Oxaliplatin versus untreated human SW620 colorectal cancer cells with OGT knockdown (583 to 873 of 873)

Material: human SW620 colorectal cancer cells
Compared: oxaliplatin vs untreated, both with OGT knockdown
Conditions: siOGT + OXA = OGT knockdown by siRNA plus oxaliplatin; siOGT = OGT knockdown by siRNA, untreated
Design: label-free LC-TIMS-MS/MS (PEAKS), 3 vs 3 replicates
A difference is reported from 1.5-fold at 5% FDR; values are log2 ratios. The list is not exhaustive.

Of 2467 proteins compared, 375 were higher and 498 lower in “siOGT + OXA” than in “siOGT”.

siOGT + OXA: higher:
gene	protein	log2 fold change	replicates agreeing
IDH3B	Isocitrate dehydrogenase [NAD] subunit beta, mitochondrial	+1.0	3/3
CSNK2A2	Casein kinase II subunit alpha'	+1.0	3/3
SUPT5H	Transcription elongation factor SPT5	+1.0	3/3
UTP15	U3 small nucleolar RNA-associated protein 15 homolog	+1.0	3/3
NUP155	Nuclear pore complex protein Nup155	+1.0	3/3
HK1	Hexokinase-1	+1.0	3/3
IMMT	MICOS complex subunit MIC60	+1.0	3/3
SRSF6	Serine/arginine-rich splicing factor 6	+1.0	3/3
POR	NADPH--cytochrome P450 reductase	+1.0	3/3
NUP153	Nuclear pore complex protein Nup153	+1.0	3/3
ETFB	Electron transfer flavoprotein subunit beta	+1.0	3/3
ISOC2	Isochorismatase domain-containing protein 2	+1.0	3/3
SNW1	SNW domain-containing protein 1	+1.0	3/3
GORASP2	Golgi reassembly-stacking protein 2	+1.0	3/3
RAE1	mRNA export factor RAE1	+1.0	3/3
PTCD3	Small ribosomal subunit protein mS39	+1.0	3/3
CPOX	Oxygen-dependent coproporphyrinogen-III oxidase, mitochondrial	+1.0	3/3
RSF1	Remodeling and spacing factor 1	+1.0	3/3
LUC7L3	Luc7-like protein 3	+1.0	3/3
DDX23	Probable ATP-dependent RNA helicase DDX23	+1.0	3/3
HPDL	4-hydroxyphenylpyruvate dioxygenase-like protein	+1.0	3/3
PHF5A	PHD finger-like domain-containing protein 5A	+1.0	3/3
SF3B2	Splicing factor 3B subunit 2	+0.9	3/3
RAB14	Ras-related protein Rab-14	+0.9	3/3
ZNF638	Zinc finger protein 638	+0.9	3/3
ACIN1	Apoptotic chromatin condensation inducer in the nucleus	+0.9	3/3
TP53	Cellular tumor antigen p53	+0.9	3/3
SLC25A11	Mitochondrial 2-oxoglutarate/malate carrier protein	+0.9	3/3
CS	Citrate synthase, mitochondrial	+0.9	3/3
MKI67	Proliferation marker protein Ki-67	+0.9	3/3
RBMX	RNA-binding motif protein, X chromosome	+0.9	3/3
ACADM	Medium-chain specific acyl-CoA dehydrogenase, mitochondrial	+0.9	3/3
FDXR	NADPH:adrenodoxin oxidoreductase, mitochondrial	+0.9	3/3
SRRT	Serrate RNA effector molecule homolog	+0.9	3/3
SSBP1	Single-stranded DNA-binding protein, mitochondrial	+0.9	3/3
PRDX3	Thioredoxin-dependent peroxide reductase, mitochondrial	+0.9	3/3
NUMA1	Nuclear mitotic apparatus protein 1	+0.9	3/3
EPHA2	Ephrin type-A receptor 2	+0.9	3/3
APMAP	Adipocyte plasma membrane-associated protein	+0.9	3/3
SERPINH1	Serpin H1	+0.9	3/3
GOT2	Aspartate aminotransferase, mitochondrial	+0.9	3/3
DLST	Dihydrolipoyllysine-residue succinyltransferase component of 2-oxoglutarate dehydrogenase complex, mitochondrial	+0.9	3/3
TAF15	TATA-binding protein-associated factor 2N	+0.9	3/3
TMED10	Transmembrane emp24 domain-containing protein 10	+0.9	3/3
PRKAR2A	cAMP-dependent protein kinase type II-alpha regulatory subunit	+0.9	3/3
PTPN1	Tyrosine-protein phosphatase non-receptor type 1	+0.9	3/3
LMNA	Prelamin-A/C	+0.9	3/3
MDH2	Malate dehydrogenase, mitochondrial	+0.9	3/3
SMARCA5	SWI/SNF-related matrix-associated actin-dependent regulator of chromatin subfamily A member 5	+0.9	3/3
NHP2	H/ACA ribonucleoprotein complex subunit 2	+0.9	3/3
PNPT1	Polyribonucleotide nucleotidyltransferase 1, mitochondrial	+0.9	3/3
SRSF1	Serine/arginine-rich splicing factor 1	+0.9	3/3
USP39	Ubiquitin carboxyl-terminal hydrolase 39	+0.8	3/3
HSPE1	10 kDa heat shock protein, mitochondrial	+0.8	3/3
MYO1C	Unconventional myosin-Ic	+0.8	3/3
TIMM9	Mitochondrial import inner membrane translocase subunit Tim9	+0.8	3/3
CNPY2	Protein canopy homolog 2	+0.8	3/3
NDUFA8	NADH dehydrogenase [ubiquinone] 1 alpha subcomplex subunit 8	+0.8	3/3
YARS2	Tyrosine--tRNA ligase, mitochondrial	+0.8	3/3
SAMM50	Sorting and assembly machinery component 50 homolog	+0.8	3/3
DBN1	Drebrin	+0.8	3/3
HSD17B10	3-hydroxyacyl-CoA dehydrogenase type-2	+0.8	3/3
HNRNPA0	Heterogeneous nuclear ribonucleoprotein A0	+0.8	3/3
DDOST	Dolichyl-diphosphooligosaccharide--protein glycosyltransferase 48 kDa subunit	+0.8	3/3
SNU13	NHP2-like protein 1	+0.8	3/3
TMEM43	Transmembrane protein 43	+0.8	3/3
TPR	Nucleoprotein TPR	+0.8	3/3
HADHB	Trifunctional enzyme subunit beta, mitochondrial	+0.8	3/3
NDUFA10	NADH dehydrogenase [ubiquinone] 1 alpha subcomplex subunit 10, mitochondrial	+0.8	3/3
U2AF2	Splicing factor U2AF 65 kDa subunit	+0.8	3/3
SEC22B	Vesicle-trafficking protein SEC22b	+0.8	3/3
FH	Fumarate hydratase, mitochondrial	+0.8	3/3
GPD2	Glycerol-3-phosphate dehydrogenase, mitochondrial	+0.8	3/3
HNRNPH1	Heterogeneous nuclear ribonucleoprotein H	+0.8	3/3
SRSF3	Serine/arginine-rich splicing factor 3	+0.8	3/3
RBM8A	RNA-binding protein 8A	+0.8	3/3
AGK	Acylglycerol kinase, mitochondrial	+0.8	3/3
ACAT1	Acetyl-CoA acetyltransferase, mitochondrial	+0.8	3/3
SPTAN1	Spectrin alpha chain, non-erythrocytic 1	+0.8	3/3
ABHD10	Palmitoyl-protein thioesterase ABHD10, mitochondrial	+0.8	3/3
RBM14	RNA-binding protein 14	+0.8	3/3
LMNB2	Lamin-B2	+0.8	3/3
SRSF10	Serine/arginine-rich splicing factor 10	+0.8	3/3
SNRPD2	Small nuclear ribonucleoprotein Sm D2	+0.7	3/3
ALDH2	Aldehyde dehydrogenase, mitochondrial	+0.7	3/3
NDUFS1	NADH-ubiquinone oxidoreductase 75 kDa subunit, mitochondrial	+0.7	3/3
TIMM44	Mitochondrial import inner membrane translocase subunit TIM44	+0.7	3/3
VIM	Vimentin	+0.7	3/3
EDC4	Enhancer of mRNA-decapping protein 4	+0.7	3/3
DECR1	2,4-dienoyl-CoA reductase [(3E)-enoyl-CoA-producing], mitochondrial	+0.7	3/3
H2AZ2	Histone H2A.V	+0.7	3/3
HSPD1	60 kDa heat shock protein, mitochondrial	+0.7	3/3
TUFM	Elongation factor Tu, mitochondrial	+0.7	3/3
AK2	Adenylate kinase 2, mitochondrial	+0.7	3/3
HADHA	Trifunctional enzyme subunit alpha, mitochondrial	+0.7	3/3
UQCRC1	Cytochrome b-c1 complex subunit 1, mitochondrial	+0.7	3/3
ERH	Enhancer of rudimentary homolog	+0.7	3/3
HNRNPR	Heterogeneous nuclear ribonucleoprotein R	+0.7	3/3
CYCS	Cytochrome c	+0.7	3/3
COX4I1	Cytochrome c oxidase subunit 4 isoform 1, mitochondrial	+0.7	3/3
ADNP	Activity-dependent neuroprotector homeobox protein	+0.7	3/3
COX7A2	Cytochrome c oxidase subunit 7A2, mitochondrial	+0.7	3/3
HNRNPH2	Heterogeneous nuclear ribonucleoprotein H2	+0.7	3/3
NOP58	Nucleolar protein 58	+0.7	3/3
CCAR1	Cell division cycle and apoptosis regulator protein 1	+0.7	3/3
LMNB1	Lamin-B1	+0.7	3/3
ATP2A2	Sarcoplasmic/endoplasmic reticulum calcium ATPase 2	+0.7	3/3
RBBP4	Histone-binding protein RBBP4	+0.7	3/3
UTP4	U3 small nucleolar RNA-associated protein 4 homolog	+0.7	3/3
PRPF40A	Pre-mRNA-processing factor 40 homolog A	+0.7	3/3
ATP5PO	ATP synthase peripheral stalk subunit OSCP, mitochondrial	+0.7	3/3
RAB11B	Ras-related protein Rab-11B	+0.7	3/3
LAMP2	Lysosome-associated membrane glycoprotein 2	+0.7	3/3
NUP210	Nuclear pore membrane glycoprotein 210	+0.6	3/3
PLRG1	Pleiotropic regulator 1	+0.6	3/3
NOP56	Nucleolar protein 56	+0.6	3/3
U2AF1	Splicing factor U2AF 35 kDa subunit	+0.6	3/3
HSPB1	Heat shock protein beta-1	+0.6	3/3
ACAA1	3-ketoacyl-CoA thiolase, peroxisomal	+0.6	3/3
TOMM22	Mitochondrial import receptor subunit TOM22 homolog	+0.6	3/3
VAPB	Vesicle-associated membrane protein-associated protein B/C	+0.6	3/3
SLC25A3	Solute carrier family 25 member 3	+0.6	3/3
HNRNPUL2	Heterogeneous nuclear ribonucleoprotein U-like protein 2	+0.6	3/3
MANF	Mesencephalic astrocyte-derived neurotrophic factor	+0.6	3/3
STOML2	Stomatin-like protein 2, mitochondrial	+0.6	3/3
SF3B1	Splicing factor 3B subunit 1	+0.6	3/3
HEATR1	HEAT repeat-containing protein 1	+0.6	3/3
RTN4	Reticulon-4	+0.6	3/3
CANX	Calnexin	+0.6	3/3
DHX9	ATP-dependent RNA helicase A	+0.6	3/3
HNRNPUL1	Heterogeneous nuclear ribonucleoprotein U-like protein 1	+0.6	3/3
ECHS1	Enoyl-CoA hydratase, mitochondrial	+0.6	3/3
PABPN1	Polyadenylate-binding protein 2	+0.6	3/3

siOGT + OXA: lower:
gene	name	log2 fold change	replicates agreeing
TKFC	Triokinase/FMN cyclase	-1.2	3/3
UBAP2	Ubiquitin-associated protein 2	-1.2	3/3
CAPN1	Calpain-1 catalytic subunit	-1.2	3/3
PFKP	ATP-dependent 6-phosphofructokinase, platelet type	-1.2	3/3
COMMD9	COMM domain-containing protein 9	-1.2	3/3
ADK	Adenosine kinase	-1.2	3/3
SERPINB1	Leukocyte elastase inhibitor	-1.2	3/3
RPL12	Large ribosomal subunit protein uL11	-1.2	3/3
ACOT7	Cytosolic acyl coenzyme A thioester hydrolase	-1.1	3/3
CAPZB	F-actin-capping protein subunit beta	-1.1	3/3
CEBPZ	CCAAT/enhancer-binding protein zeta	-1.1	3/3
XPO5	Exportin-5	-1.1	3/3
CDV3	Protein CDV3 homolog	-1.1	3/3
RFC3	Replication factor C subunit 3	-1.1	3/3
OSBP	Oxysterol-binding protein 1	-1.1	3/3
NACA	Nascent polypeptide-associated complex subunit alpha, muscle-specific form	-1.1	3/3
CDC37	Hsp90 co-chaperone Cdc37	-1.1	3/3
FARSB	Phenylalanine--tRNA ligase beta subunit	-1.1	3/3
MCM7	DNA replication licensing factor MCM7	-1.1	3/3
KIF5B	Kinesin-1 heavy chain	-1.1	3/3
VAC14	Protein VAC14 homolog	-1.1	3/3
DNM1L	Dynamin-1-like protein	-1.1	3/3
IPO4	Importin-4	-1.1	3/3
SUGT1	Protein SGT1 homolog	-1.1	3/3
RPL17	Large ribosomal subunit protein uL22	-1.1	3/3
PFAS	Phosphoribosylformylglycinamidine synthase	-1.1	3/3
DNAJC8	DnaJ homolog subfamily C member 8	-1.1	3/3
GRB2	Growth factor receptor-bound protein 2	-1.1	3/3
RPL3	Large ribosomal subunit protein uL3	-1.1	3/3
OAT	Ornithine aminotransferase, mitochondrial	-1.1	3/3
PDCD6IP	Programmed cell death 6-interacting protein	-1.1	3/3
WDR1	WD repeat-containing protein 1	-1.1	3/3
ARFIP1	Arfaptin-1	-1.0	3/3
MTHFD1	C-1-tetrahydrofolate synthase, cytoplasmic	-1.0	3/3
CAND1	Cullin-associated NEDD8-dissociated protein 1	-1.0	3/3
PAFAH1B1	Platelet-activating factor acetylhydrolase IB subunit beta	-1.0	3/3
SAE1	SUMO-activating enzyme subunit 1	-1.0	3/3
METAP2	Methionine aminopeptidase 2	-1.0	3/3
SMS	Spermine synthase	-1.0	3/3
TALDO1	Transaldolase	-1.0	3/3
CAMK2D	Calcium/calmodulin-dependent protein kinase type II subunit delta	-1.0	3/3
EIF5B	Eukaryotic translation initiation factor 5B	-1.0	3/3
RPL11	Large ribosomal subunit protein uL5	-1.0	3/3
TNS3	Tensin-3	-1.0	3/3
RNH1	Ribonuclease inhibitor	-1.0	3/3
BIN1	Myc box-dependent-interacting protein 1	-1.0	3/3
CNN3	Calponin-3	-1.0	3/3
EIF3H	Eukaryotic translation initiation factor 3 subunit H	-1.0	3/3
SND1	Staphylococcal nuclease domain-containing protein 1	-1.0	3/3
STMN1	Stathmin	-1.0	3/3
EIF3D	Eukaryotic translation initiation factor 3 subunit D	-1.0	3/3
TMSB10	Thymosin beta-10	-1.0	3/3
C12orf57	Protein C10	-1.0	3/3
UGP2	UTP--glucose-1-phosphate uridylyltransferase	-0.9	3/3
SBDS	Ribosome maturation protein SBDS	-0.9	3/3
MSN	Moesin	-0.9	3/3
CACYBP	Calcyclin-binding protein	-0.9	3/3
DARS1	Aspartate--tRNA ligase, cytoplasmic	-0.9	3/3
ACLY	ATP-citrate synthase	-0.9	3/3
CCT8	T-complex protein 1 subunit theta	-0.9	3/3
CAD	Multifunctional protein CAD	-0.9	3/3
IPO9	Importin-9	-0.9	3/3
GMPS	GMP synthase [glutamine-hydrolyzing]	-0.9	3/3
GART	Trifunctional purine biosynthetic protein adenosine-3	-0.9	3/3
ARHGAP18	Rho GTPase-activating protein 18	-0.9	3/3
HDLBP	Vigilin	-0.9	3/3
PSAT1	Phosphoserine aminotransferase	-0.9	3/3
CCT5	T-complex protein 1 subunit epsilon	-0.9	3/3
MTAP	S-methyl-5'-thioadenosine phosphorylase	-0.9	3/3
COPS4	COP9 signalosome complex subunit 4	-0.9	3/3
CNDP2	Cytosolic non-specific dipeptidase	-0.9	3/3
PNP	Purine nucleoside phosphorylase	-0.9	3/3
SLC1A5	Neutral amino acid transporter B(0)	-0.9	3/3
EIF3A	Eukaryotic translation initiation factor 3 subunit A	-0.9	3/3
VCL	Vinculin	-0.9	3/3
UBE2N	Ubiquitin-conjugating enzyme E2 N	-0.9	3/3
G3BP1	Ras GTPase-activating protein-binding protein 1	-0.9	3/3
LARP4	La-related protein 4	-0.9	3/3
HSPBP1	Hsp70-binding protein 1	-0.9	3/3
PCBP2	Poly(rC)-binding protein 2	-0.9	3/3
CTNNB1	Catenin beta-1	-0.9	3/3
CDC42	Cell division control protein 42 homolog	-0.9	3/3
CHORDC1	Cysteine and histidine-rich domain-containing protein 1	-0.8	3/3
USP14	Ubiquitin carboxyl-terminal hydrolase 14	-0.8	3/3
SORD	Sorbitol dehydrogenase	-0.8	3/3
PSMD12	26S proteasome non-ATPase regulatory subunit 12	-0.8	3/3
COPA	Coatomer subunit alpha	-0.8	3/3
CPNE1	Copine-1	-0.8	3/3
EEF2	Elongation factor 2	-0.8	3/3
PSMD10	26S proteasome non-ATPase regulatory subunit 10	-0.8	3/3
ANP32A	Acidic leucine-rich nuclear phosphoprotein 32 family member A	-0.8	3/3
DNM2	Dynamin-2	-0.8	3/3
COPG1	Coatomer subunit gamma-1	-0.8	3/3
RCC2	Protein RCC2	-0.8	3/3
ANXA1	Annexin A1	-0.8	3/3
DNAJA1	DnaJ homolog subfamily A member 1	-0.8	3/3
MCM6	DNA replication licensing factor MCM6	-0.8	3/3
CSE1L	Exportin-2	-0.8	3/3
MCM3	DNA replication licensing factor MCM3	-0.8	3/3
VIL1	Villin-1	-0.8	3/3
CKAP5	Cytoskeleton-associated protein 5	-0.8	3/3
MYG1	MYG1 exonuclease	-0.8	3/3
SYAP1	Synapse-associated protein 1	-0.8	3/3
CCT3	T-complex protein 1 subunit gamma	-0.8	3/3
CCT6A	T-complex protein 1 subunit zeta	-0.8	3/3
GSS	Glutathione synthetase	-0.8	3/3
EIF3M	Eukaryotic translation initiation factor 3 subunit M	-0.8	3/3
APEX1	DNA repair nuclease/redox regulator APEX1	-0.8	3/3
KARS1	Lysine--tRNA ligase	-0.8	3/3
H1-2	Histone H1.2	-0.8	3/3
GPI	Glucose-6-phosphate isomerase	-0.8	3/3
DBI	Acyl-CoA-binding protein	-0.8	3/3
TUBB4B	Tubulin beta-4B chain	-0.8	3/3
ITGB4	Integrin beta-4	-0.7	3/3
AARS1	Alanine--tRNA ligase, cytoplasmic	-0.7	3/3
CCT7	T-complex protein 1 subunit eta	-0.7	3/3
DDX3X	ATP-dependent RNA helicase DDX3X	-0.7	3/3
SARS1	Serine--tRNA ligase, cytoplasmic	-0.7	3/3
AHCY	Adenosylhomocysteinase	-0.7	3/3
TLN1	Talin-1	-0.7	3/3
EIF3B	Eukaryotic translation initiation factor 3 subunit B	-0.7	3/3
YWHAE	14-3-3 protein epsilon	-0.7	3/3
PA2G4	Proliferation-associated protein 2G4	-0.7	3/3
HSPA4	Heat shock 70 kDa protein 4	-0.7	3/3
HSP90AA1	Heat shock protein HSP 90-alpha	-0.7	3/3
HSP90AB1	Heat shock protein HSP 90-beta	-0.7	3/3
DYNC1H1	Cytoplasmic dynein 1 heavy chain 1	-0.7	3/3
MCM4	DNA replication licensing factor MCM4	-0.7	3/3
PPP1R14B	Protein phosphatase 1 regulatory subunit 14B	-0.7	3/3
FKBP3	Peptidyl-prolyl cis-trans isomerase FKBP3	-0.7	3/3
PGAM1	Phosphoglycerate mutase 1	-0.7	3/3
PTMA	Prothymosin alpha	-0.7	3/3
EIF4A1	Eukaryotic initiation factor 4A-I	-0.7	3/3
IPO5	Importin-5	-0.7	3/3
CAPZA1	F-actin-capping protein subunit alpha-1	-0.7	3/3
COPZ1	Coatomer subunit zeta-1	-0.7	3/3
MARS1	Methionine--tRNA ligase, cytoplasmic	-0.7	3/3
YWHAZ	14-3-3 protein zeta/delta	-0.7	3/3
TUBB	Tubulin beta chain	-0.7	3/3
PRMT5	Protein arginine N-methyltransferase 5	-0.7	3/3
ACTN1	Alpha-actinin-1	-0.7	3/3
LDHA	L-lactate dehydrogenase A chain	-0.6	3/3
EEF1A1	Elongation factor 1-alpha 1	-0.6	3/3
TKT	Transketolase	-0.6	3/3
TCP1	T-complex protein 1 subunit alpha	-0.6	3/3
EIF6	Eukaryotic translation initiation factor 6	-0.6	3/3
ENO1	Alpha-enolase	-0.6	3/3
UBA1	Ubiquitin-like modifier-activating enzyme 1	-0.6	3/3
STRAP	Serine-threonine kinase receptor-associated protein	-0.6	3/3
CCT2	T-complex protein 1 subunit beta	-0.6	3/3
XRCC5	X-ray repair cross-complementing protein 5	-0.6	3/3
ARPC4	Actin-related protein 2/3 complex subunit 4	-0.6	3/3
PFN1	Profilin-1	-0.6	3/3
NAP1L4	Nucleosome assembly protein 1-like 4	-0.6	3/3
PSMB3	Proteasome subunit beta type-3	-0.6	3/3
HSPH1	Heat shock protein 105 kDa	-0.6	3/3
G6PD	Glucose-6-phosphate 1-dehydrogenase	-0.6	3/3
LDHB	L-lactate dehydrogenase B chain	-0.6	3/3